## Slc22a1 (Solute carrier family 22 member 1) in Rattus norvegicus

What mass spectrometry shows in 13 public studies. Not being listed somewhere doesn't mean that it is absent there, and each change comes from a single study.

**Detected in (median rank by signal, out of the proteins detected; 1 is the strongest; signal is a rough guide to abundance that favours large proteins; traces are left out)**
  glomerulus: rank 900 of 6200 (1 study)
  kidney tubules: rank 950 of 5900 (1 study)
  kidney: rank 1200 of 5100 (5 studies, 980 to 2400)
  liver: rank 2200 of 3500 (8 studies, middle half 1600 to 2500)

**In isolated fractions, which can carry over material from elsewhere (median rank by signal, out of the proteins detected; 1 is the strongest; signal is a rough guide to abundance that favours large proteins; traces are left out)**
  liver, microsomes: rank 1300 of 5400 (1 study)

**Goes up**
  liver of adult male Sprague-Dawley rats fed a standard diet | low-dose disulfiram vs control diet | 1.5-fold (n=8)
  liver of adult male Sprague-Dawley rats fed a standard diet | high-dose disulfiram vs control diet | 1.7-fold (n=8)

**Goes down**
  liver of adult female Wistar rats | pregnancy (day 18 of gestation) vs non-pregnant | 1.6-fold (n=7)

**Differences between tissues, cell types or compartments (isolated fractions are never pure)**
  Rattus norvegicus | kidney vs lung | quantified only in kidney (n=8, technical repeats)
  Rattus norvegicus | liver vs brain | quantified only in liver (n=8, technical repeats)
  Rattus norvegicus | lung vs kidney | quantified only in kidney (n=4)
  Rattus norvegicus | testis vs kidney | quantified only in kidney (n=4)